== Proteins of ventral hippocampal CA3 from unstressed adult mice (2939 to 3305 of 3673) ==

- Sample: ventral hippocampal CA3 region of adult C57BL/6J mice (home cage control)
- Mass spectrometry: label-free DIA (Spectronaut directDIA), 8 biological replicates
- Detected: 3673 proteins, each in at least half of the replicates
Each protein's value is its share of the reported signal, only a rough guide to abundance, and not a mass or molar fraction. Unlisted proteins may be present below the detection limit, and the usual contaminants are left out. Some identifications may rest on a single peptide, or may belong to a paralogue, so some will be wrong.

rank,gene,accession,protein,abundance (ppm),detected_in
2939,Armcx3,Q8BHS6,Armadillo repeat-containing X-linked protein 3,16,8/8
2940,Ankmy2,Q3TPE9,Ankyrin repeat and MYND domain-containing protein 2,16,8/8
2941,Amer2,Q8CCJ4,APC membrane recruitment protein 2,16,8/8
2942,Tnpo3,Q6P2B1,Transportin-3,16,8/8
2943,Pam16,Q9CQV1,Mitochondrial import inner membrane translocase subunit TIM16,16,7/8
2944,Uqcc2,Q9CQY6,Ubiquinol-cytochrome c reductase complex assembly factor 2,16,8/8
2945,Fibcd1,A2AV25,Fibrinogen C domain-containing protein 1,16,8/8
2946,Kpna6,O35345,Importin subunit alpha-7,16,8/8
2947,Cdc5l,Q6A068,Cell division cycle 5-like protein,16,8/8
2948,Mrpl22,Q8BU88,Large ribosomal subunit protein uL22m,16,8/8
2949,Cirbp,P60824,Cold-inducible RNA-binding protein,16,8/8
2950,Ralgapb,Q8BQZ4,Ral GTPase-activating protein subunit beta,16,8/8
2951,Commd3,Q63829,COMM domain-containing protein 3,15,8/8
2952,S100a16,Q9D708,Protein S100-A16,15,8/8
2953,Sephs1,Q8BH69,"Selenide, water dikinase 1",15,7/8
2954,Ttc38,A3KMP2,Tetratricopeptide repeat protein 38,15,7/8
2955,Lamb2,Q61292,Laminin subunit beta-2,15,8/8
2956,Zfyve1,Q810J8,Zinc finger FYVE domain-containing protein 1,15,8/8
2957,Kif3b,Q61771,Kinesin-like protein KIF3B,15,8/8
2958,Selenof,Q9ERR7,Selenoprotein F,15,8/8
2959,Lmbrd2,Q8C561,G-protein coupled receptor-associated protein LMBRD2,15,8/8
2960,Ktn1,Q61595,Kinectin,15,8/8
2961,Wbp11,Q923D5,WW domain-binding protein 11,15,8/8
2962,Tbc1d17,Q8BYH7,TBC1 domain family member 17,15,8/8
2963,Poldip3,Q8BG81,Polymerase delta-interacting protein 3,15,8/8
2964,Sel1l,Q9Z2G6,Protein sel-1 homolog 1,15,8/8
2965,Adgrb3,Q80ZF8,Adhesion G protein-coupled receptor B3,15,8/8
2966,Trp53i11,Q4QQM4,Tumor protein p53-inducible protein 11,15,8/8
2967,Stard5,Q9EPQ7,StAR-related lipid transfer protein 5,15,7/8
2968,Edc4,Q3UJB9,Enhancer of mRNA-decapping protein 4,15,8/8
2969,Btbd8,D3YUB6,BTB/POZ domain-containing protein 8,15,8/8
2970,Jup,Q02257,Junction plakoglobin,15,8/8
2971,Clcn6,O35454,H(+)/Cl(-) exchange transporter 6,15,7/8
2972,Lipt2,Q9D009,"Octanoyl-[acyl-carrier-protein]:protein N-octanoyltransferase LIPT2, mitochondrial",15,8/8
2973,Nudcd2,Q9CQ48,NudC domain-containing protein 2,15,8/8
2974,Clpx,Q9JHS4,"ATP-dependent clpX-like chaperone, mitochondrial",15,7/8
2975,Fxr2,Q9WVR4,RNA-binding protein FXR2,15,8/8
2976,Csnk1e,Q9JMK2,Casein kinase I isoform epsilon,15,8/8
2977,Gpsm1,Q6IR34,G-protein-signaling modulator 1,15,8/8
2978,Scrg1,O88745,Scrapie-responsive protein 1,15,7/8
2979,Dtymk,P97930,Thymidylate kinase,15,7/8
2980,Sf3a1,Q8K4Z5,Splicing factor 3A subunit 1,15,8/8
2981,Tnpo1,Q8BFY9,Transportin-1,15,8/8
2982,Elp2,Q91WG4,Elongator complex protein 2,15,8/8
2983,Acss1,Q99NB1,"Acetyl-coenzyme A synthetase 2-like, mitochondrial",15,8/8
2984,Aldh3b1,Q80VQ0,Aldehyde dehydrogenase family 3 member B1,15,8/8
2985,Ranbp9,P69566,Ran-binding protein 9,15,8/8
2986,Abhd11,Q8K4F5,sn-1-specific diacylglycerol lipase ABHD11,15,8/8
2987,Vps37c,Q8R105,Vacuolar protein sorting-associated protein 37C,15,8/8
2988,Mcat,Q8R3F5,"Malonyl-CoA-acyl carrier protein transacylase, mitochondrial",15,8/8
2989,Map2k7,Q8CE90,Dual specificity mitogen-activated protein kinase kinase 7,15,8/8
2990,Lrrc8c,Q8R502,Volume-regulated anion channel subunit LRRC8C,15,7/8
2991,Mars2,Q499X9,"Methionine--tRNA ligase, mitochondrial",15,8/8
2992,Vps26c,O35075,Vacuolar protein sorting-associated protein 26C,15,8/8
2993,Rbbp4,Q60972,Histone-binding protein RBBP4,15,8/8
2994,Agfg1,Q8K2K6,Arf-GAP domain and FG repeat-containing protein 1,15,8/8
2995,Mrps17,Q9CQE3,Small ribosomal subunit protein uS17m,15,7/8
2996,Ube3c,Q80U95,Ubiquitin-protein ligase E3C,15,8/8
2997,Snx30,Q8CE50,Sorting nexin-30,15,7/8
2998,Parp1,P11103,Poly [ADP-ribose] polymerase 1,15,8/8
2999,Sipa1l3,G3X9J0,Signal-induced proliferation-associated 1-like protein 3,15,8/8
3000,Dnajb5,O89114,DnaJ homolog subfamily B member 5,15,7/8
3001,Arsa,P50428,Arylsulfatase A,15,8/8
3002,Hapln2,Q9ESM3,Hyaluronan and proteoglycan link protein 2,15,8/8
3003,Ptpmt1,Q66GT5,Phosphatidylglycerophosphatase and protein-tyrosine phosphatase 1,15,8/8
3004,Mrps18b,Q99N84,Small ribosomal subunit protein mS40,14,8/8
3005,Ache,P21836,Acetylcholinesterase,14,8/8
3006,Ndufaf5,A2APY7,"Arginine-hydroxylase NDUFAF5, mitochondrial",14,7/8
3007,Rabgef1,Q9JM13,Rab5 GDP/GTP exchange factor,14,8/8
3008,Ccs,Q9WU84,Copper chaperone for superoxide dismutase,14,8/8
3009,Slc4a8,Q8JZR6,Electroneutral sodium bicarbonate exchanger 1,14,8/8
3010,Rell2,Q8BRJ3,RELT-like protein 2,14,8/8
3011,Afdn,Q9QZQ1,Afadin,14,8/8
3012,Inpp5f,Q8CDA1,Phosphatidylinositide phosphatase SAC2,14,7/8
3013,Cars2,Q8BYM8,"Probable cysteine--tRNA ligase, mitochondrial",14,8/8
3014,Pzp,Q61838,Pregnancy zone protein,14,8/8
3015,Hip1,Q8VD75,Huntingtin-interacting protein 1,14,7/8
3016,Ssrp1,Q08943,FACT complex subunit SSRP1,14,7/8
3017,Cnbp,P53996,CCHC-type zinc finger nucleic acid binding protein,14,8/8
3018,Ddi2,A2ADY9,Protein DDI1 homolog 2,14,8/8
3019,Calu,O35887,Calumenin,14,8/8
3020,Lrrtm2,Q8BGA3,Leucine-rich repeat transmembrane neuronal protein 2,14,7/8
3021,Rapgefl1,Q68EF8,Rap guanine nucleotide exchange factor-like 1,14,8/8
3022,Spag9,Q58A65,C-Jun-amino-terminal kinase-interacting protein 4,14,8/8
3023,Ubtf,P25976,Nucleolar transcription factor 1,14,8/8
3024,Dock10,Q8BZN6,Dedicator of cytokinesis protein 10,14,8/8
3025,Washc4,Q3UMB9,WASH complex subunit 4,14,7/8
3026,Dpm1,O70152,Dolichol-phosphate mannosyltransferase subunit 1,14,8/8
3027,Uap1,Q91YN5,UDP-N-acetylhexosamine pyrophosphorylase,14,7/8
3028,Pten,O08586,"Phosphatidylinositol 3,4,5-trisphosphate 3-phosphatase and dual-specificity protein phosphatase PTEN",14,7/8
3029,Pfkfb2,P70265,"6-phosphofructo-2-kinase/fructose-2,6-bisphosphatase 2",14,7/8
3030,Poglut1,Q8BYB9,Protein O-glucosyltransferase 1,14,7/8
3031,Cldn10,Q9Z0S6,Claudin-10,14,8/8
3032,Mrpl1,Q99N96,Large ribosomal subunit protein uL1m,14,8/8
3033,Pi4k2a,Q2TBE6,Phosphatidylinositol 4-kinase type 2-alpha,14,8/8
3034,Ppp1r11,Q8K1L5,E3 ubiquitin-protein ligase PPP1R11,14,8/8
3035,Ntmt1,Q8R2U4,N-terminal Xaa-Pro-Lys N-methyltransferase 1,14,7/8
3036,Acy1,Q99JW2,Aminoacylase-1,14,8/8
3037,Itsn2,Q9Z0R6,Intersectin-2,14,8/8
3038,Naa30,Q8CES0,N-alpha-acetyltransferase 30,14,8/8
3039,Apip,Q9WVQ5,Methylthioribulose-1-phosphate dehydratase,14,8/8
3040,Lhpp,Q9D7I5,Phospholysine phosphohistidine inorganic pyrophosphate phosphatase,14,8/8
3041,Dhdh,Q9DBB8,"Trans-1,2-dihydrobenzene-1,2-diol dehydrogenase",14,8/8
3042,C1qtnf4,Q8R066,Complement C1q tumor necrosis factor-related protein 4,14,8/8
3043,Tanc2,A2A690,Protein TANC2,14,8/8
3044,Zfand2b,Q91X58,AN1-type zinc finger protein 2B,14,7/8
3045,Ube2h,P62257,Ubiquitin-conjugating enzyme E2 H,14,7/8
3046,Aplp2,Q06335,Amyloid beta precursor like protein 2,14,6/8
3047,Mrpl10,Q3TBW2,Large ribosomal subunit protein uL10m,14,8/8
3048,Cetn2,Q9R1K9,Centrin-2,14,8/8
3049,Msi2,Q920Q6,RNA-binding protein Musashi homolog 2,14,8/8
3050,Tkfc,Q8VC30,Triokinase/FMN cyclase,14,8/8
3051,Dpp7,Q9ET22,Dipeptidyl peptidase 2,14,8/8
3052,Mtmr12,Q80TA6,Myotubularin-related protein 12,14,8/8
3053,Lamtor2,Q9JHS3,Ragulator complex protein LAMTOR2,14,8/8
3054,Thumpd1,Q99J36,THUMP domain-containing protein 1,14,8/8
3055,Pars2,Q8CFI5,"Probable proline--tRNA ligase, mitochondrial",14,8/8
3056,Shoc2,O88520,Leucine-rich repeat protein SHOC-2,14,7/8
3057,Stk11,Q9WTK7,Serine/threonine-protein kinase STK11,14,7/8
3058,Plxnc1,Q9QZC2,Plexin-C1,14,8/8
3059,Hace1,Q3U0D9,E3 ubiquitin-protein ligase HACE1,14,7/8
3060,Ptprn,Q60673,Receptor-type tyrosine-protein phosphatase-like N,14,8/8
3061,Col4a1,P02463,Collagen alpha-1(IV) chain,14,6/8
3062,Tprkb,Q8QZZ7,EKC/KEOPS complex subunit Tprkb,14,7/8
3063,Sphk2,Q9JIA7,Sphingosine kinase 2,13,7/8
3064,Ttc9,Q3V038,Tetratricopeptide repeat protein 9A,13,8/8
3065,Lrrc40,Q9CRC8,Leucine-rich repeat-containing protein 40,13,7/8
3066,Tpm4,Q6IRU2,Tropomyosin alpha-4 chain,13,8/8
3067,Grik2,P39087,"Glutamate receptor ionotropic, kainate 2",13,7/8
3068,Fbxo3,Q9DC63,F-box only protein 3,13,6/8
3069,Fam114a2,Q8VE88,Protein FAM114A2,13,8/8
3070,Plxnb2,B2RXS4,Plexin-B2,13,8/8
3071,Pnkd,Q69ZP3,Probable thioesterase PNKD,13,8/8
3072,Fyttd1,Q91Z49,UAP56-interacting factor,13,7/8
3073,Efr3a,Q8BG67,Protein EFR3 homolog A,13,8/8
3074,Gprin3,Q8BWS5,G protein-regulated inducer of neurite outgrowth 3,13,8/8
3075,Fgf12,P61329,Fibroblast growth factor 12,13,5/8
3076,Tsnax,Q9QZE7,Translin-associated protein X,13,8/8
3077,Trappc14,Q3UTZ3,Trafficking protein particle complex subunit 14,13,7/8
3078,Ptdss1,Q99LH2,Phosphatidylserine synthase 1,13,7/8
3079,Mrpl40,Q9Z2Q5,Large ribosomal subunit protein mL40,13,7/8
3080,Nrxn2,E9Q7X7,Neurexin-2,13,8/8
3081,Macroh2a2,Q8CCK0,Core histone macro-H2A.2,13,8/8
3082,Cnot1,Q6ZQ08,CCR4-NOT transcription complex subunit 1,13,8/8
3083,Cnot9,Q9JKY0,CCR4-NOT transcription complex subunit 9,13,8/8
3084,Bckdk,O55028,Branched-chain alpha-ketoacid dehydrogenase kinase,13,8/8
3085,Oxsm,Q9D404,"3-oxoacyl-[acyl-carrier-protein] synthase, mitochondrial",13,7/8
3086,Stk32c,Q8QZV4,Serine/threonine-protein kinase 32C,13,7/8
3087,Cbx5,Q61686,Chromobox protein homolog 5,13,8/8
3088,Tbl2,Q9R099,Transducin beta-like protein 2,13,8/8
3089,Adgrb1,Q3UHD1,Adhesion G protein-coupled receptor B1,13,8/8
3090,Arhgdib,Q61599,Rho GDP-dissociation inhibitor 2,13,8/8
3091,Tpr,F6ZDS4,Nucleoprotein TPR,13,8/8
3092,Rgs10,Q9CQE5,Regulator of G-protein signaling 10,13,7/8
3093,Adrm1,Q9JKV1,Proteasomal ubiquitin receptor ADRM1,13,7/8
3094,Eci2,Q9WUR2,Enoyl-CoA delta isomerase 2,13,8/8
3095,Commd9,Q8K2Q0,COMM domain-containing protein 9,13,8/8
3096,Ddc,O88533,Aromatic-L-amino-acid decarboxylase,13,7/8
3097,Mark4,Q8CIP4,MAP/microtubule affinity-regulating kinase 4,13,8/8
3098,Serpina3k,P07759,Serine protease inhibitor A3K,13,8/8
3099,Dab2ip,Q3UHC7,Disabled homolog 2-interacting protein,13,8/8
3100,Tnik,P83510,Traf2 and NCK-interacting protein kinase,13,8/8
3101,Ttl,P38585,Tubulin--tyrosine ligase,13,8/8
3102,Prex1,Q69ZK0,"Phosphatidylinositol 3,4,5-trisphosphate-dependent Rac exchanger 1 protein",13,8/8
3103,Efnb1,P52795,Ephrin-B1,13,7/8
3104,Cdc42ep4,Q9JM96,Cdc42 effector protein 4,13,8/8
3105,Napepld,Q8BH82,N-acyl-phosphatidylethanolamine-hydrolyzing phospholipase D,13,7/8
3106,Ppp1r12c,Q3UMT1,Protein phosphatase 1 regulatory subunit 12C,13,8/8
3107,Mipep,A6H611,Mitochondrial intermediate peptidase,13,8/8
3108,Uros,P51163,Uroporphyrinogen-III synthase,13,8/8
3109,Cops7b,Q8BV13,COP9 signalosome complex subunit 7b,13,8/8
3110,Agap1,Q8BXK8,"Arf-GAP with GTPase, ANK repeat and PH domain-containing protein 1",13,8/8
3111,Iah1,Q9DB29,Isoamyl acetate-hydrolyzing esterase 1 homolog,13,7/8
3112,Brcc3,P46737,Lys-63-specific deubiquitinase BRCC36,13,8/8
3113,Cad,B2RQC6,Multifunctional protein CAD,13,8/8
3114,Slc4a7,Q8BTY2,Sodium bicarbonate cotransporter 3,13,8/8
3115,Noct,O35710,Nocturnin,13,8/8
3116,Chchd4,Q8VEA4,Mitochondrial intermembrane space import and assembly protein 40,13,8/8
3117,Fbxl15,Q91W61,F-box/LRR-repeat protein 15,13,8/8
3118,Q9CYI0,Q9CYI0,Protein Njmu-R1,13,8/8
3119,Txn2,P97493,"Thioredoxin, mitochondrial",13,8/8
3120,Qrsl1,Q9CZN8,"Glutamyl-tRNA(Gln) amidotransferase subunit A, mitochondrial",13,7/8
3121,Fbxo6,Q9QZN4,F-box only protein 6,13,7/8
3122,Tbc1d9b,Q5SVR0,TBC1 domain family member 9B,13,8/8
3123,Dcun1d2,Q8BZJ7,DCN1-like protein 2,12,7/8
3124,Fam241b,Q9D882,Protein FAM241B,12,5/8
3125,Ptprn2,P80560,Receptor-type tyrosine-protein phosphatase N2,12,8/8
3126,Lamc1,P02468,Laminin subunit gamma-1,12,8/8
3127,Ago1,Q8CJG1,Protein argonaute-1,12,7/8
3128,Ybx1,P62960,Y-box-binding protein 1,12,8/8
3129,Tex2,Q6ZPJ0,Testis-expressed protein 2,12,8/8
3130,Ttyh3,Q6P5F7,Protein tweety homolog 3,12,8/8
3131,Ube4a,E9Q735,Ubiquitin conjugation factor E4 A,12,7/8
3132,Fam171b,Q14CH0,Protein FAM171B,12,8/8
3133,Spast,Q9QYY8,Spastin,12,8/8
3134,Pex19,Q8VCI5,Peroxisomal biogenesis factor 19,12,8/8
3135,Osbpl9,A2A8Z1,Oxysterol-binding protein-related protein 9,12,8/8
3136,Fto,Q8BGW1,Alpha-ketoglutarate-dependent dioxygenase FTO,12,8/8
3137,Cit,P49025,Citron Rho-interacting kinase,12,8/8
3138,Ugt8,Q64676,2-hydroxyacylsphingosine 1-beta-galactosyltransferase,12,7/8
3139,Camsap1,A2AHC3,Calmodulin-regulated spectrin-associated protein 1,12,7/8
3140,Dner,Q8JZM4,Delta and Notch-like epidermal growth factor-related receptor,12,7/8
3141,Elmod1,Q3V1U8,ELMO domain-containing protein 1,12,8/8
3142,Mios,Q8VE19,GATOR2 complex protein MIOS,12,8/8
3143,Mark3,Q03141,MAP/microtubule affinity-regulating kinase 3,12,8/8
3144,Rbfox1,Q9JJ43,RNA binding protein fox-1 homolog 1,12,8/8
3145,Calcoco1,Q8CGU1,Calcium-binding and coiled-coil domain-containing protein 1,12,8/8
3146,Q9CYS6,Q9CYS6,Uncharacterized protein C2orf72 homolog,12,8/8
3147,Kpna1,Q60960,Importin subunit alpha-5,12,6/8
3148,Nlgn4l,B0F2B4,Neuroligin 4-like,12,8/8
3149,Heatr5b,Q8C547,HEAT repeat-containing protein 5B,12,8/8
3150,Coq5,Q9CXI0,"2-methoxy-6-polyprenyl-1,4-benzoquinol methylase, mitochondrial",12,7/8
3151,Slmap,Q3URD3,Sarcolemmal membrane-associated protein,12,8/8
3152,Prkra,Q9WTX2,Interferon-inducible double-stranded RNA-dependent protein kinase activator A,12,8/8
3153,Atox1,O08997,Copper transport protein ATOX1,12,8/8
3154,Crocc,Q8CJ40,Rootletin,12,8/8
3155,Ylpm1,Q9R0I7,YLP motif-containing protein 1,12,7/8
3156,Rgs20,Q9QZB1,Regulator of G-protein signaling 20,12,7/8
3157,Frmd8,Q3UFK8,FERM domain-containing protein 8,12,8/8
3158,Fam169a,Q5XG69,Soluble lamin-associated protein of 75 kDa,12,8/8
3159,Rrbp1,Q99PL5,Ribosome-binding protein 1,12,8/8
3160,Zbtb18,Q9WUK6,Zinc finger and BTB domain-containing protein 18,12,8/8
3161,Serpina1e,Q00898,Alpha-1-antitrypsin 1-5,12,7/8
3162,Elp4,Q9ER73,Elongator complex protein 4,12,8/8
3163,U2af1,Q9D883,Splicing factor U2AF 35 kDa subunit,12,8/8
3164,Cpped1,Q8BFS6,Serine/threonine-protein phosphatase CPPED1,12,8/8
3165,Hectd3,Q3U487,E3 ubiquitin-protein ligase HECTD3,12,7/8
3166,Acads,Q07417,"Short-chain specific acyl-CoA dehydrogenase, mitochondrial",12,8/8
3167,Cbl,P22682,E3 ubiquitin-protein ligase CBL,12,7/8
3168,Znrd2,P56873,Protein ZNRD2,12,8/8
3169,Lypd1,Q8BLC3,Ly6/PLAUR domain-containing protein 1,12,7/8
3170,Islr2,Q5RKR3,Immunoglobulin superfamily containing leucine-rich repeat protein 2,12,8/8
3171,Surf1,P09925,Surfeit locus protein 1,12,8/8
3172,Sorl1,O88307,Sortilin-related receptor,12,8/8
3173,Tanc1,Q0VGY8,Protein TANC1,12,8/8
3174,Znf428,Q8C1M2,Zinc finger protein 428,12,8/8
3175,Tnc,Q80YX1,Tenascin,12,8/8
3176,Spart,Q8R1X6,Spartin,12,8/8
3177,Lmtk3,Q5XJV6,Serine/threonine-protein kinase LMTK3,12,8/8
3178,Cul4b,A2A432,Cullin-4B,12,8/8
3179,Galnt16,Q9JJ61,Polypeptide N-acetylgalactosaminyltransferase 16,12,8/8
3180,Jph4,Q80WT0,Junctophilin-4,12,8/8
3181,Dpp8,Q80YA7,Dipeptidyl peptidase 8,12,7/8
3182,Vps37b,Q8R0J7,Vacuolar protein sorting-associated protein 37B,11,8/8
3183,Lzts1,P60853,Leucine zipper putative tumor suppressor 1,11,6/8
3184,Arhgef17,Q80U35,Rho guanine nucleotide exchange factor 17,11,8/8
3185,Magi3,Q9EQJ9,"Membrane-associated guanylate kinase, WW and PDZ domain-containing protein 3",11,6/8
3186,Prune2,Q52KR3,Protein prune homolog 2,11,7/8
3187,Uqcc1,Q9CWU6,Ubiquinol-cytochrome c reductase complex assembly factor 1,11,7/8
3188,Rab11fip5,Q8R361,Rab11 family-interacting protein 5,11,8/8
3189,Ubxn4,Q8VCH8,UBX domain-containing protein 4,11,7/8
3190,Dus3l,Q91XI1,tRNA-dihydrouridine(47) synthase [NAD(P)(+)]-like,11,7/8
3191,Pdlim5,Q8CI51,PDZ and LIM domain protein 5,11,8/8
3192,Slc9a7,Q8BLV3,Sodium/hydrogen exchanger 7,11,7/8
3193,Crhbp,Q60571,Corticotropin-releasing factor-binding protein,11,8/8
3194,Ptpn5,P54830,Tyrosine-protein phosphatase non-receptor type 5,11,8/8
3195,Kcnd3,Q9Z0V1,A-type voltage-gated potassium channel KCND3,11,7/8
3196,Mrpl37,Q921S7,Large ribosomal subunit protein mL37,11,7/8
3197,Ap3m1,Q9JKC8,AP-3 complex subunit mu-1,11,7/8
3198,Diaph2,O70566,Protein diaphanous homolog 2,11,8/8
3199,Slc4a3,P16283,Anion exchange protein 3,11,8/8
3200,Luzp1,Q8R4U7,Leucine zipper protein 1,11,8/8
3201,Ptn,P63089,Pleiotrophin,11,7/8
3202,Raly,Q64012,RNA-binding protein Raly,11,8/8
3203,Zdhhc5,Q8VDZ4,Palmitoyltransferase ZDHHC5,11,7/8
3204,Slc39a7,Q31125,Zinc transporter SLC39A7,11,8/8
3205,Ppil1,Q9D0W5,Peptidyl-prolyl cis-trans isomerase-like 1,11,8/8
3206,Tial1,P70318,Nucleolysin TIAR,11,7/8
3207,Unc5c,O08747,Netrin receptor UNC5C,11,7/8
3208,Uprt,B1AVZ0,Uracil phosphoribosyltransferase homolog,11,7/8
3209,Wnk2,Q3UH66,Serine/threonine-protein kinase WNK2,11,8/8
3210,Rab11fip2,G3XA57,Rab11 family-interacting protein 2,11,8/8
3211,Smad4,P97471,Mothers against decapentaplegic homolog 4,11,8/8
3212,Mfsd6,Q8CBH5,Major facilitator superfamily domain-containing protein 6,11,7/8
3213,Cpne5,Q8JZW4,Copine-5,11,8/8
3214,Tph2,Q8CGV2,Tryptophan 5-hydroxylase 2,11,7/8
3215,Thoc6,Q5U4D9,THO complex subunit 6 homolog,11,7/8
3216,Gdpgp1,Q3TLS3,GDP-D-glucose phosphorylase 1,11,7/8
3217,Bola1,Q9D8S9,BolA-like protein 1,11,8/8
3218,Slc25a42,Q8R0Y8,Mitochondrial coenzyme A transporter SLC25A42,11,8/8
3219,Setd3,Q91WC0,Actin-histidine N-methyltransferase,11,8/8
3220,Atg2b,Q80XK6,Autophagy-related protein 2 homolog B,11,8/8
3221,Tcerg1,Q8CGF7,Transcription elongation regulator 1,11,7/8
3222,Chtop,Q9CY57,Chromatin target of PRMT1 protein,11,8/8
3223,Mrps27,Q8BK72,Small ribosomal subunit protein mS27,11,7/8
3224,Fnta,Q61239,Protein farnesyltransferase/geranylgeranyltransferase type-1 subunit alpha,11,8/8
3225,Syn3,Q8JZP2,Synapsin-3,11,8/8
3226,Coq8a,Q60936,"Atypical kinase COQ8A, mitochondrial",11,8/8
3227,Sec23b,Q9D662,Protein transport protein Sec23B,11,7/8
3228,Memo1,Q91VH6,Protein MEMO1,11,7/8
3229,Srpra,Q9DBG7,Signal recognition particle receptor subunit alpha,11,7/8
3230,Trpv2,Q9WTR1,Transient receptor potential cation channel subfamily V member 2,11,8/8
3231,Rbfox3,Q8BIF2,RNA binding protein fox-1 homolog 3,11,7/8
3232,Tbrg4,Q91YM4,FAST kinase domain-containing protein 4,10,8/8
3233,Sf3b4,Q8QZY9,Splicing factor 3B subunit 4,10,7/8
3234,Rimoc1,Q8BR90,RAB7A-interacting MON1-CCZ1 complex subunit 1,10,7/8
3235,Mycbp2,Q7TPH6,E3 ubiquitin-protein ligase MYCBP2,10,8/8
3236,Tmcc2,Q80W04,Transmembrane and coiled-coil domains protein 2,10,8/8
3237,Rexo2,Q9D8S4,"Oligoribonuclease, mitochondrial",10,8/8
3238,Plekhg5,Q66T02,Pleckstrin homology domain-containing family G member 5,10,7/8
3239,Ankib1,Q6ZPS6,Ankyrin repeat and IBR domain-containing protein 1,10,7/8
3240,Bltp3b,A2RSJ4,Bridge-like lipid transfer protein family member 3B,10,8/8
3241,Ccdc93,Q7TQK5,Coiled-coil domain-containing protein 93,10,8/8
3242,Tmem163,Q8C996,Transmembrane protein 163,10,8/8
3243,Mrpl15,Q9CPR5,Large ribosomal subunit protein uL15m,10,7/8
3244,Mvk,Q9R008,Mevalonate kinase,10,8/8
3245,Ppif,Q99KR7,"Peptidyl-prolyl cis-trans isomerase F, mitochondrial",10,8/8
3246,Trappc2,Q9CQP2,Trafficking protein particle complex subunit 2,10,5/8
3247,Katnb1,Q8BG40,Katanin p80 WD40 repeat-containing subunit B1,10,8/8
3248,Ehbp1,Q69ZW3,EH domain-binding protein 1,10,8/8
3249,Pak5,Q8C015,Serine/threonine-protein kinase PAK 5,10,7/8
3250,Robo2,Q7TPD3,Roundabout homolog 2,10,8/8
3251,Mrrf,Q9D6S7,"Ribosome-recycling factor, mitochondrial",10,8/8
3252,Dock3,Q8CIQ7,Dedicator of cytokinesis protein 3,10,8/8
3253,Dcakd,Q8BHC4,Dephospho-CoA kinase domain-containing protein,10,8/8
3254,Abhd3,Q91ZH7,Phospholipase ABHD3,10,7/8
3255,Nudcd1,Q6PIP5,NudC domain-containing protein 1,10,6/8
3256,Cnpy3,Q9DAU1,Protein canopy homolog 3,10,7/8
3257,Anxa4,P97429,Annexin A4,10,7/8
3258,Tbcc,Q8VCN9,Tubulin-specific chaperone C,10,8/8
3259,Ap3b1,Q9Z1T1,AP-3 complex subunit beta-1,10,8/8
3260,Gatad2b,Q8VHR5,Transcriptional repressor p66-beta,10,8/8
3261,Sh3kbp1,Q8R550,SH3 domain-containing kinase-binding protein 1,10,8/8
3262,Smarcc2,Q6PDG5,SWI/SNF complex subunit SMARCC2,10,8/8
3263,Dkk3,Q9QUN9,Dickkopf-related protein 3,10,8/8
3264,Slc20a2,Q80UP8,Sodium-dependent phosphate transporter 2,10,5/8
3265,Mrpl45,Q9D0Q7,Large ribosomal subunit protein mL45,9.9,4/8
3266,Cdk18,Q04899,Cyclin-dependent kinase 18,9.9,6/8
3267,Cc2d1a,Q8K1A6,Coiled-coil and C2 domain-containing protein 1A,9.9,8/8
3268,Thrsp,Q62264,Thyroid hormone-inducible hepatic protein,9.8,6/8
3269,Serpini1,O35684,Neuroserpin,9.8,7/8
3270,Mturn,Q8CGA4,Maturin,9.8,6/8
3271,Ddhd1,Q80YA3,Phospholipase DDHD1,9.7,7/8
3272,Ngef,Q8CHT1,Ephexin-1,9.7,8/8
3273,Yars2,Q8BYL4,"Tyrosine--tRNA ligase, mitochondrial",9.7,7/8
3274,Meak7,Q8K0P3,MTOR-associated protein MEAK7,9.6,7/8
3275,Trappc10,Q3TLI0,Trafficking protein particle complex subunit 10,9.6,8/8
3276,Usp4,P35123,Ubiquitin carboxyl-terminal hydrolase 4,9.6,8/8
3277,Vps39,Q8R5L3,Vam6/Vps39-like protein,9.6,7/8
3278,Sphkap,Q6NSW3,A-kinase anchor protein SPHKAP,9.6,8/8
3279,Ccdc136,Q3TVA9,Coiled-coil domain-containing protein 136,9.6,8/8
3280,Kcnj3,P63250,G protein-activated inward rectifier potassium channel 1,9.6,7/8
3281,Srrm1,Q52KI8,Serine/arginine repetitive matrix protein 1,9.5,7/8
3282,Hmgn5,Q9JL35,High mobility group nucleosome-binding domain-containing protein 5,9.5,8/8
3283,Ctif,Q6PEE2,CBP80/20-dependent translation initiation factor,9.5,8/8
3284,Kif5a,P33175,Kinesin heavy chain isoform 5A,9.5,7/8
3285,Slc17a6,Q8BLE7,Vesicular glutamate transporter 2,9.5,7/8
3286,Slc22a17,Q9D9E0,Solute carrier family 22 member 17,9.5,6/8
3287,Btf3l4,Q9CQH7,Transcription factor BTF3 homolog 4,9.5,8/8
3288,Mms19,Q9D071,MMS19 nucleotide excision repair protein homolog,9.5,7/8
3289,Snrnp40,Q6PE01,U5 small nuclear ribonucleoprotein 40 kDa protein,9.5,7/8
3290,Aspscr1,Q8VBT9,Tether containing UBX domain for GLUT4,9.4,8/8
3291,Acsl5,Q8JZR0,Long-chain-fatty-acid--CoA ligase 5,9.4,7/8
3292,Cpt2,P52825,"Carnitine O-palmitoyltransferase 2, mitochondrial",9.4,7/8
3293,Crot,Q9DC50,Peroxisomal carnitine O-octanoyltransferase,9.4,7/8
3294,Mindy1,Q76LS9,Ubiquitin carboxyl-terminal hydrolase MINDY-1,9.4,7/8
3295,Tagln,P37804,Transgelin,9.4,8/8
3296,Atxn2,O70305,Ataxin-2,9.4,8/8
3297,Mug1,P28665,Murinoglobulin-1,9.4,6/8
3298,Arvcf,P98203,Splicing regulator ARVCF,9.4,8/8
3299,Srrt,Q99MR6,Serrate RNA effector molecule homolog,9.4,8/8
3300,Clic1,Q9Z1Q5,Chloride intracellular channel protein 1,9.3,6/8
3301,Fmr1,P35922,Fragile X messenger ribonucleoprotein 1,9.3,8/8
3302,Mtmr7,Q9Z2C9,Phosphatidylinositol-3-phosphate phosphatase MTMR7,9.3,8/8
3303,Rhoc,Q62159,Rho-related GTP-binding protein RhoC,9.3,6/8
3304,Gfra1,P97785,GDNF family receptor alpha-1,9.3,8/8
3305,Usp24,B1AY13,Ubiquitin carboxyl-terminal hydrolase 24,9.3,7/8